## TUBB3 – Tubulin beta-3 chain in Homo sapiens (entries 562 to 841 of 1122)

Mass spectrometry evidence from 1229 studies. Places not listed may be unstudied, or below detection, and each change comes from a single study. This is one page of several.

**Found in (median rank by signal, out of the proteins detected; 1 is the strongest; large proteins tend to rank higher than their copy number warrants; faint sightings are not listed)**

  melanoma | no. 2200 of 7300 (3 studies, 770 to 2300)
  pheochromocytoma cells | no. 1600 of 3600 (1 study)
  1BR3-hTERT cells | no. 2300 of 7400 (1 study)
  sperm | no. 1500 of 3300 (4 studies, 250 to 1700)
  colon | no. 1700 of 4300 (7 studies, 110 to 2800)
  A2780 cells | no. 2300 of 7300 (3 studies, 570 to 5200)
  VCaP cells | no. 2200 of 7100 (1 study)
  adipose tissue mast cells | no. 1500 of 3000 (1 study)
  tumor-associated macrophages | no. 1800 of 4700 (2 studies, 600 to 3000)
  Jurkat cells | no. 1900 of 5000 (10 studies, middle half 1700 to 2200)
  interventricular septum | no. 2000 of 5400 (1 study)
  skin mast cells | no. 1500 of 2900 (1 study)
  alveolar type 2 epithelial cells | no. 1400 of 2600 (1 study)
  UPMM3 cells | no. 1500 of 3200 (1 study)
  skeletal muscle | no. 1600 of 3600 (4 studies, 320 to 2000)
  pancreatic stroma | no. 1200 of 2000 (1 study)
  ABC-1 cells | no. 1600 of 3300 (1 study)
  Huh7 cells (Homo sapiens with Severe acute respiratory syndrome coronavirus 2) | no. 2100 of 5900 (2 studies, 660 to 3600)
  cancer cell lines | no. 2300 of 6900 (2 studies, 2200 to 2500)
  intracellular in epithelial cells (Pseudomonas aeruginosa with Homo sapiens) | no. 1800 of 4200 (1 study)
  THP-1 cells (Homo sapiens with Mycobacterium marinum) | no. 1600 of 3100 (1 study)
  HBEC3-KT cells | no. 1900 of 4600 (1 study)
  pancreatic neuroendocrine neoplasm | no. 2400 of 7000 (1 study)
  kidney | no. 1800 of 3900 (3 studies, 48 to 1900)
  ACH-3P cells | no. 1500 of 2600 (1 study)
  leukemic stem/progenitor cells | no. 2500 of 7800 (1 study)
  testis | no. 1800 of 3900 (2 studies, 780 to 2800)
  LNCaP-abl cells | no. 1300 of 1900 (1 study)
  colon organoids | no. 2500 of 7500 (1 study)
  CCRF-CEM cells | no. 1800 of 3600 (1 study)
  enteroids | no. 2300 of 6300 (1 study)
  giant cell tumor of bone cells | no. 2500 of 7000 (1 study)
  RKO cells | no. 1900 of 4200 (7 studies, 660 to 3100)
  transplanted colon organoids | no. 2400 of 6700 (1 study)
  triple-negative breast cancer cells | no. 1400 of 2300 (1 study)
  HSC-6 cells | no. 1700 of 3200 (1 study)
  UPMD2 cells | no. 1700 of 3200 (1 study)
  retinal pigment epithelium | no. 2500 of 7100 (1 study)
  osteoblasts | no. 2500 of 7100 (1 study)
  mobilized peripheral blood CD34+ cells | no. 2700 of 8300 (1 study)
  proximal tubular epithelial cells | no. 2400 of 6400 (1 study)
  HCA2 fibroblasts | no. 1300 of 2000 (1 study)
  T47D cells | no. 2200 of 5200 (4 studies, 35 to 3000)
  HEL cells | no. 2300 of 5500 (1 study)
  HEK293 cells | no. 2300 of 5500 (28 studies, middle half 680 to 3400)
  occipital artery | no. 2000 of 4200 (1 study)
  heart left ventricle | no. 2600 of 6800 (2 studies, 2300 to 2900)
  carotid atherosclerotic plaque | no. 1700 of 3000 (2 studies, 1000 to 2500)
  colon mucosa | no. 2100 of 4200 (3 studies, 1000 to 2700)
  olfactory mucosa | no. 1800 of 3300 (1 study)
  iris | no. 1700 of 2800 (1 study)
  QBI-293 cells | no. 2700 of 7000 (1 study)
  OCI cells | no. 1700 of 2900 (1 study)
  BT-20 cells | no. 2500 of 6000 (2 studies, 1600 to 3400)
  LS174T cells | no. 2500 of 6000 (1 study)
  NCI-H292 cells | no. 2500 of 6000 (1 study)
  RERF-LC-KJ cells | no. 1900 of 3300 (1 study)
  QH cells | no. 2000 of 3500 (1 study)
  HLE-B3 cells | no. 2300 of 4600 (1 study)
  colon submucosa/wall | no. 1800 of 3000 (1 study)
  right atrium | no. 2400 of 5200 (2 studies, 2300 to 2600)
  stem cell-derived cerebral organoids | no. 2500 of 5600 (1 study)
  HT-29 cells | no. 3100 of 8300 (4 studies, 18 to 5200)
  left ventricle myocardium | no. 1800 of 2700 (1 study)
  cervical squamous cell carcinoma cells | no. 2800 of 6300 (1 study)
  lung adenocarcinoma cells | no. 2900 of 7100 (2 studies, 2600 to 3200)
  intestinal organoid monolayers (Homo sapiens with microbial community) | no. 2800 of 6300 (1 study)
  HL-60 cells | no. 2700 of 5900 (1 study)
  BeWo b30 cells | no. 2000 of 3400 (1 study)
  femoral artery | no. 2100 of 3600 (1 study)
  iPSC-derived macrophages | no. 2600 of 5300 (3 studies, 1300 to 3900)
  right atrial appendage | no. 2200 of 3900 (1 study)
  monocyte-derived macrophages | no. 2800 of 6300 (2 studies, 2500 to 3100)
  SCC61 cells | no. 2100 of 3300 (1 study)
  SK-BR-3 cells | no. 2700 of 5600 (1 study)
  honeycomb cyst airway | no. 2200 of 3500 (1 study)
  jejunal mucosa | no. 2900 of 6400 (1 study)
  LS180 cells | no. 3800 of 11000 (1 study)
  cultured breast cell line | no. 3100 of 6900 (1 study)
  Hep3B2.1-7 cells | no. 3000 of 6600 (1 study)
  OV81.2 cells | no. 3200 of 7200 (1 study)
  T cells | no. 2600 of 4400 (1 study)
  Huh7 cells (Homo sapiens with SARS coronavirus) | no. 3100 of 6500 (1 study)
  ovarian clear cell carcinoma cells | no. 3000 of 6100 (1 study)
  NB4 cells | no. 3000 of 6000 (1 study)
  SNU-C5 cells (Homo sapiens with Escherichia coli) | no. 3700 of 9100 (1 study)
  osteosarcoma cells | no. 3400 of 7100 (1 study)
  293T cells (Homo sapiens with Severe acute respiratory syndrome coronavirus 2) | no. 3500 of 7600 (1 study)
  left atrium | no. 2900 of 5300 (1 study)
  THP-1 cells | no. 2500 of 3800 (4 studies, 1300 to 3100)
  KURAMOCHI cells | no. 2900 of 5100 (1 study)
  MDA-MB-468 cells | no. 3200 of 6200 (4 studies, 2000 to 3800)
  KM12L4a cells | no. 3100 of 5600 (1 study)
  iPSC-derived retinal pigment epithelium | no. 3600 of 7600 (1 study)
  colon goblet cells | no. 3400 of 6800 (1 study)
  293T cells | no. 3700 of 7600 (1 study)
  OPM-2 cells | no. 3800 of 8100 (1 study)
  SNU-C5 cells | no. 3800 of 8000 (1 study)
  liver spheroids | no. 3300 of 5900 (1 study)
  CaOV3 cells | no. 3100 of 5000 (1 study)
  left ventricle | no. 2900 of 4400 (2 studies, 2500 to 3200)
  OCI-Ly1 cells | no. 3900 of 7900 (1 study)
  skin tumor | no. 3600 of 6500 (1 study)
  Huh7 xenograft tumor (Homo sapiens with Mus musculus) | no. 3000 of 4400 (1 study)
  HEK293 Flp-In cells | no. 4200 of 8400 (1 study)
  AML cells | no. 3700 of 6600 (1 study)
  U937 cells | no. 3200 of 4900 (5 studies, 1800 to 4700)
  HEK293T cells (Homo sapiens with Severe acute respiratory syndrome coronavirus 2) | no. 3400 of 5200 (1 study)
  jejunal enterocytes | no. 3700 of 6200 (1 study)
  prostate cancer organoids | no. 4000 of 7100 (1 study)
  A431 cells | no. 3700 of 6200 (2 studies, 3000 to 4400)
  KM12C cells | no. 4000 of 6800 (1 study)
  SK-MEL-2 cells | no. 3900 of 6600 (1 study)
  CD34+ hematopoietic stem/progenitor cells | no. 4100 of 7000 (1 study)
  RC-K8 cells | no. 4400 of 7800 (1 study)
  MOLT-4 cells | no. 3900 of 6100 (1 study)
  LPS141 cells | no. 4200 of 6600 (1 study)
  GP2d cells | no. 4100 of 6200 (1 study)
  T-REx-293 cells | no. 5000 of 8900 (1 study)
  U1 cells (Homo sapiens with Human immunodeficiency virus 1) | no. 4200 of 6400 (1 study)
  KG-1 cells | no. 4100 of 6000 (1 study)
  LM2 cells | no. 4600 of 7400 (1 study)
  N/TERT-1 keratinocytes | no. 4500 of 6900 (1 study)
  valve interstitial cells | no. 4900 of 7600 (1 study)
  OV231 cells | no. 4900 of 7200 (1 study)
  Flp-In 293 cells | no. 5200 of 7700 (1 study)

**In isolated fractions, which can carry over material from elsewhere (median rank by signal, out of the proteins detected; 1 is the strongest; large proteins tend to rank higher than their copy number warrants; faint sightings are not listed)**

  brain white matter, myelin | no. 6 of 4600 (1 study)
  MT-2 cells, culture medium (Homo sapiens with human T-lymphotropic virus 1) | no. 3 of 830 (1 study)
  fibroblasts, cytosol (Homo sapiens with Murine respirovirus) | no. 12 of 5900 (1 study)
  iPSC-derived motor neurons, synaptosomes | no. 9 of 3300 (1 study)
  fetal cortex cerebroids, insoluble extracellular matrix fraction | no. 9 of 2500 (1 study)
  fetal cortex cerebroids, soluble ECM fraction | no. 10 of 2800 (1 study)
  fibroblasts, cytosol | no. 15 of 6100 (1 study)
  engineered vascular tissue, soluble extract | no. 20 of 8100 (1 study)
  AGS cells, extracellular vesicles (Homo sapiens with Helicobacter pylori) | no. 13 of 1600 (1 study)
  frontal cortex, extracellular matrix | no. 10 of 900 (1 study)
  engineered vascular tissue, ECM-enriched extract (guanidine) | no. 32 of 7800 (1 study)
  middle frontal gyrus, membranes | no. 15 of 1700 (1 study)
  AGS cells, extracellular vesicles | no. 16 of 1400 (1 study)
  K562 cells, lysosomal insoluble fraction | no. 28 of 3600 (1 study)
  prefrontal cortex, extracellular vesicles | no. 14 of 820 (1 study)
  subventricular zone, extracellular matrix | no. 15 of 700 (1 study)
  hippocampus, extracellular vesicles | no. 17 of 870 (1 study)
  retina, extracellular vesicles | no. 21 of 1300 (1 study)
  cerebral cortex, insoluble fraction | no. 21 of 1200 (1 study)
  NCCIT cells, membranes | no. 37 of 3400 (1 study)
  iPSC-derived cortical neurons, insoluble fraction | no. 40 of 3200 (1 study)
  fetal cortex cerebroids, cellular CHAPS-soluble fraction | no. 38 of 2700 (1 study)
  HUVEC, extracellular vesicles (Homo sapiens with Zika virus) | no. 20 of 660 (1 study)
  caudate nucleus, extracellular vesicles | no. 23 of 840 (1 study)
  H69AR cells, membranes | no. 23 of 830 (1 study)
  cerebral cortex, synaptosomes | no. 24 of 840 (1 study)
  Jurkat cells, extracellular vesicles | no. 36 of 1600 (1 study)
  myoblasts, membranes | no. 50 of 3000 (1 study)
  BJ fibroblasts, protein aggregates | no. 37 of 1500 (1 study)
  cerebral cortex, synaptoneurosomes | no. 72 of 5400 (1 study)
  HEK293F cells, cytoplasm | no. 75 of 5700 (1 study)
  angular gyrus, Sarkosyl-soluble fraction | no. 66 of 4000 (1 study)
  frontal cortex, high-speed pellet | no. 45 of 1100 (1 study)
  brain, extracellular vesicles | no. 68 of 2400 (2 studies, 10 to 120)
  SUM159PT cells, lipid droplets | no. 35 of 620 (1 study)
  IMR-90 cells, insoluble fraction | no. 120 of 7300 (1 study)
  spinal cord, insoluble fraction | no. 37 of 690 (1 study)
  IMR-90 cells, soluble fraction | no. 120 of 7100 (1 study)
  parietal cortex, extracellular matrix | no. 36 of 590 (1 study)
  spinal cord, synaptoneurosomes | no. 120 of 5500 (1 study)
  cerebral cortex, microvessels | no. 120 of 6100 (1 study)
  SiHa cells, cytoplasm | no. 76 of 2200 (1 study)
  white matter, extracellular vesicles | no. 110 of 3500 (1 study)
  MIA PaCa-2 cells, soluble fraction | no. 81 of 2000 (1 study)
  MRC-5 cells, membranes | no. 82 of 1800 (2 studies, 49 to 110)
  brain, extracellular matrix | no. 72 of 1200 (1 study)
  MIHA cells, extracellular vesicles | no. 100 of 1800 (1 study)
  cerebral organoids, extracellular vesicles | no. 86 of 1300 (1 study)
  hippocampus, extracellular matrix | no. 55 of 500 (1 study)
  MHCCLM3 cells, extracellular vesicles | no. 95 of 1500 (1 study)
  HEK293T cells, microsomes | no. 200 of 6400 (1 study)
  HUVEC, extracellular matrix deposit | no. 100 of 1700 (1 study)
  bronchial epithelial cells, mucus | no. 170 of 4000 (1 study)
  naive pluripotent stem cells, chromatin | no. 200 of 5600 (1 study)
  neuroblastoma xenograft, plasma membrane | no. 180 of 4300 (1 study)
  retina, lysis buffer extract | no. 190 of 4400 (1 study)
  SH-SY5Y cells, mitochondria | no. 160 of 3000 (1 study)
  THP-1 macrophages, lipid droplets | no. 110 of 1600 (1 study)
  rhabdomyosarcoma cells, membranes | no. 200 of 4500 (1 study)
  HFFF-TERT fibroblasts, cell surface | no. 130 of 1900 (2 studies)
  K562 cells, lysosomes | no. 200 of 3700 (1 study)
  nasal epithelial cells, mucus | no. 210 of 4000 (1 study)
  lung scaffold, decellularized extracellular matrix | no. 74 of 480 (1 study)
  MM.1S cells, cell surface | no. 190 of 2900 (1 study)
  lung fibroblasts, extracellular matrix | no. 100 of 850 (1 study)
  substantia nigra pars compacta, neuromelanin granules | no. 130 of 1200 (1 study)
  frontal cortex, sarkosyl-insoluble fraction | no. 140 of 1400 (2 studies, 130 to 150)
  brain, sarkosyl-insoluble fraction | no. 190 of 2500 (1 study)
  brain tumor, extracellular matrix | no. 71 of 340 (1 study)
  16HBE14o- cells, extracellular vesicles | no. 110 of 830 (1 study)
  HBEC34-KT cells, culture medium | no. 270 of 5000 (1 study)
  NGP cells, plasma membrane | no. 300 of 5500 (1 study)
  spinal microtissues, culture medium | no. 120 of 830 (1 study)
  MHCC97L cells, extracellular vesicles | no. 160 of 1500 (1 study)
  HF-TERT fibroblasts, cell surface (Homo sapiens with human cytomegalovirus) | no. 180 of 1700 (1 study)
  brain microvascular endothelial cells, extracellular vesicles | no. 180 of 1500 (3 studies, 140 to 340)
  prefrontal cortex, extracellular matrix | no. 85 of 350 (1 study)
  MIA PaCa-2 cells, cell surface | no. 170 of 1300 (1 study)
  trophectoderm stem cells, nanovesicles | no. 220 of 2100 (1 study)
  NBL-S cells, plasma membrane | no. 330 of 4800 (1 study)
  C-33 A cells, cytoplasm | no. 230 of 2300 (1 study)
  HCT116 cells, extracellular vesicles | no. 190 of 1200 (2 studies, 34 to 340)
  HUVEC, culture medium | no. 300 of 3100 (1 study)
  brain, total lysate | no. 180 of 1100 (1 study)
  prefrontal cortex, large extracellular vesicles | no. 180 of 1100 (1 study)
  retina, RIPA buffer extract | no. 380 of 4600 (1 study)
  iPSC-derived astrocytes, extracellular vesicles | no. 360 of 3600 (1 study)
  NCI-H358 cells in decellularized lung scaffold, extracellular matrix extract (Homo sapiens with Rattus norvegicus) | no. 330 of 3000 (1 study)
  virions (Human betaherpesvirus 5 with Homo sapiens) | no. 300 of 2300 (2 studies, 260 to 330)
  AMO-1 cells, cell surface | no. 380 of 3400 (1 study)
  iPSC-derived astrocytes, extracellular vesicles (Homo sapiens with JC polyomavirus) | no. 400 of 3600 (1 study)
  NB-EBC1 cells, plasma membrane | no. 480 of 5000 (1 study)
  H1299 cells, nuclear inclusions | no. 400 of 3300 (1 study)
  trophectoderm stem cells, extracellular vesicles | no. 330 of 2300 (1 study)
  RPE1 cells, DNA-protein cross-links | no. 320 of 2200 (1 study)
  U2OS cells, microtubule-enriched residue | no. 370 of 2800 (1 study)
  cancer-associated myofibroblasts, culture medium | no. 220 of 1000 (1 study)
  frontal cortex, aggregate-depleted supernatant | no. 280 of 1500 (1 study)
  DOK cells, migrasomes | no. 340 of 2300 (1 study)
  RS4;11 cells, cell surface | no. 370 of 2600 (1 study)
  pancreatic cancer cell lines, cell surface | no. 440 of 3600 (1 study)
  PANC-1 cells, cell surface | no. 280 of 1400 (1 study)
  SK-N-BE(2)-C cells, plasma membrane | no. 520 of 4900 (1 study)
  IMR-5 cells, plasma membrane | no. 500 of 4500 (1 study)
  brain microvascular endothelial cells, extracellular vesicles (Homo sapiens with Escherichia coli) | no. 260 of 1200 (1 study)
  SH-SY5Y cells, cell surface | no. 360 of 2300 (1 study)
  Brodmann area 39 cortex, sarkosyl-insoluble fraction | no. 280 of 1200 (1 study)
  angular gyrus, sarkosyl-insoluble fraction | no. 720 of 7500 (1 study)
  HCT116 cells, cytoplasm | no. 490 of 3200 (1 study)
  NCI-H2081 cells, culture medium | no. 330 of 1400 (1 study)
  kidney organoids, extracellular matrix | no. 530 of 3500 (1 study)
  HT-1197 cells, amyloid fraction | no. 340 of 1500 (1 study)
  brain microvascular endothelial cells, culture medium | no. 370 of 1700 (1 study)
  BLaER1 cells, chromatin | no. 640 of 4800 (1 study)
  H522 cells, culture medium | no. 330 of 1300 (1 study)
  kidney organoids, cellular fraction | no. 600 of 4100 (1 study)
  pancreatic cancer cells, culture medium | no. 360 of 1300 (1 study)
  breast fibroblasts, extracellular vesicles | no. 340 of 1100 (1 study)
  substantia nigra, neuromelanin granules | no. 420 of 1800 (1 study)
  fibroblasts, mitochondria-enriched membranes | no. 560 of 3100 (1 study)
  OE21 cells, culture medium | no. 350 of 1200 (1 study)
  SH-SY5Y cells, plasma membrane | no. 700 of 4600 (1 study)
  pancreatic stellate cells, culture medium | no. 490 of 2100 (1 study)
  Kelly cells, plasma membrane | no. 630 of 3400 (1 study)
  foreskin fibroblasts, cytoplasm | no. 830 of 5900 (1 study)
  SW480 cells, extracellular vesicles | no. 490 of 2000 (1 study)
  pancreatic cancer stem cells, culture medium | no. 410 of 1400 (1 study)
  NCI-H358 tumoroids, extracellular matrix extract | no. 570 of 2500 (1 study)
  PANC-1 cells, culture medium | no. 620 of 2800 (1 study)
  iPSC-derived cardiac fibroblast matrix, decellularized extracellular matrix | no. 890 of 5700 (1 study)
  16HBE14o- cells, microvesicles | no. 730 of 3800 (1 study)
  SH-SY5Y cells, extracellular neuromelanin-like granules | no. 510 of 1900 (1 study)
  MCF-7 cells, extracellular vesicles | no. 540 of 2000 (2 studies, 530 to 550)
  JEG-3 cells, extracellular vesicles | no. 480 of 1600 (1 study)
  pancreatic stellate cells, cell surface | no. 500 of 1800 (1 study)
  prostate cancer cells, culture medium | no. 730 of 3600 (2 studies, 210 to 1200)
  MDA-MB-231 cells, extracellular vesicles | no. 560 of 2000 (1 study)
  LS1034 cells, culture medium | no. 960 of 5700 (1 study)
  HEK293 cells, mitochondria | no. 1100 of 7000 (2 studies, 280 to 1900)
  MIA PaCa-2 cells, culture medium | no. 650 of 2600 (2 studies, 600 to 700)
  A549 cells, late endosomes (Homo sapiens with Influenza A virus) | no. 1100 of 7200 (1 study)
  MIA PaCa-2 cells, membranes | no. 640 of 2300 (1 study)
  KOPN-8 cells, cell surface | no. 620 of 2100 (1 study)
  A549 cells, early endosomes (Homo sapiens with Influenza A virus) | no. 1200 of 7400 (1 study)
  NLF cells, plasma membrane | no. 920 of 4300 (1 study)
  HCT116 cells, membranes | no. 860 of 3800 (1 study)
  HCT116 cells, culture medium | no. 710 of 2500 (1 study)
  HEK293F cells, nucleus | no. 1100 of 5100 (1 study)
  hippocampus, lysis buffer extract | no. 1100 of 4300 (1 study)
  HEK293 cells, soluble fraction | no. 1200 of 4300 (1 study)
  16HBE14o- cells, microvesicles (Homo sapiens with Mycobacteroides abscessus) | no. 1300 of 4500 (1 study)
  hippocampus, RIPA buffer extract | no. 1200 of 4200 (1 study)
  glioblastoma cells, mitochondria-associated membranes | no. 2200 of 7500 (1 study)

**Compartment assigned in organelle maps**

  cytosol | U2OS cells, HEK293 cells, SGBS adipocytes, SGBS preadipocytes, iNeurons, iPSC-CMs, CFBE41o- cells, A549 cells